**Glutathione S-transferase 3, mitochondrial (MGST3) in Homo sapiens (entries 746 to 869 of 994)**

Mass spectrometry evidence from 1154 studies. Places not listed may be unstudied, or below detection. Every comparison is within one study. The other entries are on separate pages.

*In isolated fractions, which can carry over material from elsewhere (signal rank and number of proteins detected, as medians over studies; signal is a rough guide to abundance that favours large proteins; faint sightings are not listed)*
• umbilical vein endothelial cells, mitochondria  rank 730 of 2900 (1 study)
• fibroblasts, mitochondria  rank 660 of 2300 (1 study)
• iPSC-derived astrocytes, culture medium  rank 760 of 3100 (1 study)
• glioblastoma cells, mitochondria-associated membranes  rank 1200 of 7500 (1 study)
• A549 cells, late endosomes (Homo sapiens with Influenza A virus)  rank 1200 of 7200 (1 study)
• MDA-MB-231 cells, nucleus  rank 980 of 4600 (1 study)
• HCT116 cells, membranes  rank 980 of 3800 (1 study)
• NCCIT cells, membranes  rank 970 of 3400 (1 study)
• spinal cord, synaptoneurosomes  rank 1200 of 5500 (1 study)
• HEK293 cells, mitochondria  rank 1400 of 6900 (3 studies, 520 to 1500)
• liver, low-speed pellet  rank 1000 of 3600 (1 study)
• NLF cells, plasma membrane  rank 1200 of 4300 (1 study)
• 16HBE14o- cells, microvesicles (Homo sapiens with Mycobacteroides abscessus)  rank 1200 of 4500 (1 study)
• retina, RIPA buffer extract  rank 1200 of 4600 (1 study)
• retinal pigment epithelium, mitochondria-enriched fraction  rank 1200 of 4100 (1 study)
• metastatic melanoma tissue, extracellular vesicles  rank 1700 of 6000 (1 study)

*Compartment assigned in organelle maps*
• mitochondrion  NCI-H1568 cells, NCI-H1975 cells, NCI-H2009 cells, NCI-H727 cells, Flp-In 293 cells, MRC-5 cells, fibroblasts, U2OS cells, liver, HEK293 cells, SGBS adipocytes, THP-1 cells, iNeurons, iPSC-CMs, A549 cells

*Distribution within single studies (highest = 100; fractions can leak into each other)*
• biliary tract cancer cell lines 100, pleura cancer cell lines 58, central nervous system cancer cell lines 54, thyroid cancer cells 54, down to haematopoietic and lymphoid cancer cell lines 17
• HCC70 cells 100, HCC1937 cells 78, SK-BR-3 cells 76, HCC1187 cells 73, down to MCF7 cells 41
• HCC1143 cells 100, BT-20 cells 78, T47D cells 72, SUM149PT cells 66, down to CAL-51 cells 40
• HCC1599 cells 100, HCC2157 cells 95, SUM185PE cells 77, HCC1937 cells 61, down to BT-549 cells 48
• cortical neurons 100, neural progenitor cells 44, induced pluripotent stem cells 14
• hepatocytes 100, hepatic stellate cells 28, liver sinusoidal endothelial cells 18, Kupffer cells 8
• embryoid bodies 100, foreskin fibroblasts 80, embryonic stem cells 49
• Caki-2 cells 100, ECRF24 cells 53, ACHN cells 39, A-498 cells 31, down to Caki-1 cells 27
• EBV B lymphoblastoid cells cell surface 100, RS4;11 cells cell surface 50, REH cells cell surface 28, TOM-1 cells cell surface 20
• ML-2 cells 100, MM1 cells 92, U-937 cells 81, HL-60 cells 76, down to UT-7 cells 4
• SK-MEL-1 cells 100, SH-4 cells 79, G-361 cells 68, RPMI-7951 cells 43, down to A375 cells 22
• Kasumi-9 cells 100, P30-OHKUBO cells 87, LC4-1 cells 72, COG-LL-402h cells 67, down to TMD5 cells 25
• TT cells 100, SU.86.86 cells 37, KYSE-270 cells 36, COR-L24 cells 15
• foreskin fibroblasts 100, 2102Ep cells 67, embryonic stem cells 20
• Caco-2 cells membranes 100, PNT2 cells membranes 28, SK-BR-3 cells membranes 23
• iPSC-derived endothelial cells 100, HUVEC 83, induced pluripotent stem cells 39
• SK-N-AS cells 100, HEK293T cells 47, CAL-33 cells 36, Jurkat cells 30
• pelvis 100, skull 92, vertebra 42
• PLC/PRF/5 cells 100, HuH-1 cells 75, HuH-6 cells 60, HLF cells 33, down to HLE cells 7
• Panc 10.05 cells 100, HPAC cells 92, AsPC-1 cells 89, SW1990 cells 85, down to PANC-1 cells 24
• PLC/PRF/5 cells 100, HuH-1 cells 76, Huh-6 cells 60, HLF cells 33, down to PH5CH-LTm cells 1
• SH-SY5Y cells 100, NBL-S cells 68, NLF cells 45
• GIN8 cells membranes 100, astrocytes membranes 86, GIN31 cells membranes 74, GIN28 cells membranes 42
• KURAMOCHI cells 100, SK-OV-3 cells 74, OVSAHO cells 70, JHOC-5 cells 47, down to A2780 cells 13
• fractions of MDA-MB-231 cells: blebbisomes 100, motile vesicles 81, large extracellular vesicles 30, small extracellular vesicles 1

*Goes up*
• human 1BR3-hTERT immortalized fibroblasts | 6 Gy irradiation (48 h) vs untreated, in PBRM1 knockout cells | 1.6x (n=2)
• human A549 lung adenocarcinoma cells pre-treated with interferon alpha | RTCB knockout vs non-targeting control, both pre-treated with interferon alpha | 2x (n=4)
• human ASC/TERT1 adipose-derived mesenchymal stem cells carrying an empty vector | osteogenic induction for 14 days vs growth medium (day 0), mock control cells | 3.4x (n=3)
• human ASC/TERT1 adipose-derived mesenchymal stem cells carrying a control shRNA vector | osteogenic induction for 14 days vs growth medium (day 0), control shRNA cells | 3.1x (n=3)
• human BeWo b30 placental choriocarcinoma cells | lavender essential oil (30 ug/ml, 48 h) vs DMSO | quantified only in Lavender oil (n=4)
• human bone marrow-derived mesenchymal stromal cells expanded in culture | adipogenic differentiation (14 days) vs undifferentiated | 2.6x (n=5)
• surgically resected breast tissue from patients with triple-negative breast cancer | triple-negative breast tumor vs matched adjacent non-tumor tissue | 1.9x (n=9)
• human BT474 breast cancer cells | 20 µM E2 vs untreated | 3.1x (n=4)
• differentiated epithelial cells of human colon organoids grown in vitro vs stem cells of human colon organoids grown in vitro | differentiated cells vs stem cells | 1.8x (n=3)
• 10-week cortical organoids differentiated from human induced pluripotent stem cells vs human induced pluripotent stem cells (UCLiOO017-A-1 line) | cortical organoids (IDMA medium) vs undifferentiated iPSCs | quantified only in IDMA organoid (n=3)
• 10-week cortical organoids differentiated from human induced pluripotent stem cells vs human induced pluripotent stem cells (UCLiOO017-A-1 line) | cortical organoids (BrainPhys medium) vs undifferentiated iPSCs | quantified only in BrainPhys organoid (n=3)
• human cultured cells | cysteine vs untreated | 2.2x (n=3)
• human neural stem cells differentiated in culture for 14 days vs human neural stem cells in culture | 14 days of differentiation (PBS) vs undifferentiated | 3x (n=3)
• adipocytes differentiated in culture from stromal vascular fraction cells of human subcutaneous adipose tissue | rosiglitazone vs solvent control | 5.8x (n=7)
• embryoid bodies differentiated from human HS980 embryonic stem cells vs human HS980 embryonic stem cells | embryoid body differentiation vs undifferentiated stem cells | 2x (n=3)
• FACS-sorted erythroid cells from in vitro differentiation of human CD34+ hematopoietic stem and progenitor cells | late basophilic stage vs proerythroblast/early basophilic stage | 1.9x (n=4)
• FACS-sorted erythroid cells from in vitro differentiation of human CD34+ hematopoietic stem and progenitor cells | polychromatophilic stage vs late basophilic stage | 2.4x (n=4)
• human EW-1 Ewing sarcoma cells with doxycycline-inducible EWSR1-FLI1 shRNA | doxycycline-induced EWSR1-FLI1 knockdown vs untreated | 1.7x (n=3)
• human GSC456 glioblastoma stem cells | YRDC knockdown vs control knockdown, both in high threonine medium | 1.7x (n=4)
• human HCC827 lung adenocarcinoma cells | gefitinib-resistant HCC827/GR vs parental HCC827 | 5x (n=3)
• human HEK293 cells | MRPS27 knockout vs wild type | 2.5x (n=4)
• human HEK293 cells | ATP5F1B knockout vs wild type | 1.6x (n=3)
• human HEK293 wild-type cells | hypoxia (1% O2, 1 week) vs normoxia (21% O2) | 1.8x (n=3)
• human HEK293T cells | chronic heat stress 39 °C for 4 days vs 37 °C, wild type | 1.5x (n=3)
• human hematopoietic stem cells cultured ex vivo | day 11 vs day 7 of culture | 22x (n=4)
• differentiated human HepaRG hepatocyte-like cells | middle-dose deoxynivalenol vs DMSO vehicle | 1.7x (n=4)
• differentiated human HepaRG hepatocyte-like cells | high-dose deoxynivalenol vs DMSO vehicle | 1.8x (n=4)
• human induced pluripotent stem cells undergoing hepatogenic differentiation | day 12 of HC3X differentiation vs day 0 undifferentiated | 2.6x (n=4)
• human induced pluripotent stem cells undergoing hepatogenic differentiation | day 20 of HC3X differentiation vs day 0 undifferentiated | 3.4x (n=4)
• 3D spheroids of primary human hepatocytes | serum-free substitute vs fetal bovine serum at seeding, 1 week culture | 1.8x (n=4)
• 3D spheroids of primary human hepatocytes | serum-free substitute vs fetal bovine serum at seeding, 2 weeks culture | 1.6x (n=4)
• 3D spheroids of primary human hepatocytes | serum-free substitute vs fetal bovine serum at seeding, 3 weeks culture | 1.6x (n=4)
• human HepG2 cells | simvastatin (25 µM, 48 h) vs vehicle control | 3x (n=3, technical repeats)
• human HMC3 microglial cells | Torin2 (24 h) vs DMSO | 1.7x (n=3)
• human HT-1080 fibrosarcoma cells | RSL3 vs vehicle (DMSO) | 1.4x (n=3)
• human HT29 colorectal cancer cells | PHD2 and GSTP1 double knockout vs control | 1.8x (n=3)
• human Huh7 hepatoma cells | MERS-CoV infection (24 h) vs mock | 1.8x (n=3)
• NP-40-insoluble fraction of human IMR90 lung fibroblasts | replicative senescent vs proliferative | 2x (n=4)
• NP-40-insoluble fraction of human IMR90 lung fibroblasts | replicative senescent vs proliferative, both ATP-supplemented | 2.1x (n=4)
• total lysate of human IMR90 lung fibroblasts | replicative senescent vs proliferative | 1.5x (n=4)
• induced hepatocytes differentiated from human iPSCs in culture vs human induced pluripotent stem cells | induced hepatocytes vs iPSCs, both control | 4x (n=5)
• H9 human embryonic stem cells differentiating into induced neurons by NGN2 induction | day 1 vs day 0 of neuronal differentiation | 1.5x (n=2)
• H9 human embryonic stem cells differentiating into induced neurons by NGN2 induction | day 2 vs day 0 of neuronal differentiation | 1.4x (n=2)
• H9 human embryonic stem cells differentiating into induced neurons by NGN2 induction | day 4 vs day 0 of neuronal differentiation | 1.4x (n=2)
• H9 human embryonic stem cells differentiating into induced neurons by NGN2 induction | day 6 vs day 0 of neuronal differentiation | 1.3x (n=2); this study has 4 more such comparisons
• human iPSC-derived NGN2-induced glial-free excitatory neurons (igNeurons) differentiated from iPSCs | 9 days of differentiation vs undifferentiated iPSCs | 2.1x (n=3)
• human iPSC-derived NGN2-induced glial-free excitatory neurons (igNeurons) differentiated from iPSCs | day 15 vs day 9 of differentiation | 1.5x (n=3)
• human iPSC-derived NGN2-induced glial-free excitatory neurons (igNeurons) differentiated from iPSCs | day 40 neurons vs undifferentiated iPSCs | 5.7x (n=3)
• human iPSC-derived cells carrying doxycycline-inducible NGN2, cultured feeder-free | day 14 of neuronal induction vs undifferentiated iPSCs | 1.7x (n=3)
• human iPSC-derived cardiomyocytes | day 60 vs day 5 of maturation, wild type | 28x (n=3)
• human iPSC-derived cardiomyocytes | day 60 vs day 5 of maturation, cTnC D65A mutant | 8.9x (n=3)
• human iPSC-derived endothelial cells vs human induced pluripotent stem cells | iPSC-derived endothelial cells (day 21) vs undifferentiated iPSCs | 2.6x (n=3)
• human induced pluripotent stem cells differentiated into keratinocytes in culture | day 17 of differentiation vs day 0 | 3.5x (n=5)
• human KOLF2.1J iPSCs differentiated into neurons in culture | day 7 of neuronal differentiation vs undifferentiated iPSCs | 3.1x (n=5)
• human KOLF2.1J iPSCs differentiated into neurons in culture | day 14 of neuronal differentiation vs undifferentiated iPSCs | 3x (n=5)
• human KOLF2.1J iPSCs differentiated into neurons in culture | day 21 of neuronal differentiation vs undifferentiated iPSCs | 3.8x (n=5)
• human KOLF2.1J iPSCs differentiated into neurons in culture | day 28 of neuronal differentiation vs undifferentiated iPSCs | 2.9x (n=5)
• human Ff-I01 iPSCs differentiated into hepatocyte-like cells in 2D culture | day 13 of differentiation vs day 0 iPSCs | 1.9x (n=3)
• human Ff-I01 iPSCs differentiated into hepatocyte-like cells in 2D culture | day 17 of differentiation vs day 0 iPSCs | 2.1x (n=2)
• human Ff-I01 iPSCs differentiated into hepatocyte-like cells in 2D culture | day 21 of differentiation vs day 0 iPSCs | 1.4x (n=3)
• human jejunal enteroids derived from adult stem cells | basal-out suspension culture vs Matrigel culture, both in differentiation medium for 6 days | 2.1x (n=4)
• human jejunal enteroids derived from adult stem cells | apical-out suspension culture vs Matrigel culture, both in differentiation medium for 6 days | 3.1x (n=4)
• human K562 cells with SNORD127 gene inactivated | PMA vs untreated, in SNORD127-inactivated cells | 1.8x (n=3)
• human K562 cells with SNORD98 gene inactivated | PMA vs untreated, in SNORD98-inactivated cells | 1.6x (n=4)
• human K562 cells with SNORD91A gene inactivated | PMA vs untreated, in SNORD91A-inactivated cells | 1.9x (n=4)
• NP-40-soluble proteins of human K562 cells | heat shock (1 h recovery) vs mock shock | 1.3x (n=3)
• lysosomes isolated by Lyso-IP from human K562 CRISPRi cells (total lysosomal extract) | ATP6V1E1 knockdown vs non-targeting control | 1.5x (n=3)
• human K562 chronic myeloid leukemia cells and their imatinib-resistant derivative ImR | imatinib-resistant ImR vs parental K562, both drug-free | 2.1x (n=4)
• human K562 chronic myeloid leukemia cells and their imatinib-resistant derivative ImR | imatinib vs untreated in K562 | 1.4x (n=4)
• human LNCaP cells | compound T (48 h) vs DMSO | 1.5x (n=3)
• human LUHMES cells differentiated towards neurons in culture | day 15 of differentiation vs day 0, wild type | 3x (n=3)
• membrane proteins from human lung adenocarcinoma cell lines | CL1-5 cell line vs CL1-0 cell line | 2x (n=3)
• human MCF10A cells | TGF-β1 (10 days) vs untreated | 1.5x (n=2)
• human MDA-MB-231 breast cancer cells | palbociclib (7 days) vs DMSO, in serum-containing medium | 2.5x (n=2)
• human MDA-MB-231 breast cancer cells | palbociclib (7 days) vs DMSO, serum-free medium for the last 24 h | 2.5x (n=3)
• primary human myotubes differentiated in culture from skeletal muscle myoblasts in serum-free medium | IGF1 supplementation vs none, day 9 of differentiation | 1.6x (n=4)
• human OCI-Ly8 diffuse large B cell lymphoma cells | EZH2 inhibitor vs DMSO | 2x (n=4)
• human OCI-Ly8 diffuse large B cell lymphoma cells | DOT1L inhibitor plus EZH2 inhibitor vs DMSO | 1.8x (n=4)
• human OMM2.5 uveal melanoma cells expressing Cas9 with a doxycycline-inducible CDS2 sgRNA | doxycycline-induced CDS2 knockout vs DMSO vehicle | 1.6x (n=3)
• human epithelial ovarian cancer cells | re-adherent cells vs spheroids | 1.3x (n=3)
• human PANC-1 pancreatic cancer cells | RMC-7977 (168 h) vs DMSO | 2.2x (n=3)
• pancreatic cells differentiated in vitro from human embryonic stem cell line HUES8 | day 59 duct-like organoids vs day 13 pancreatic progenitors | 1.4x (n=3)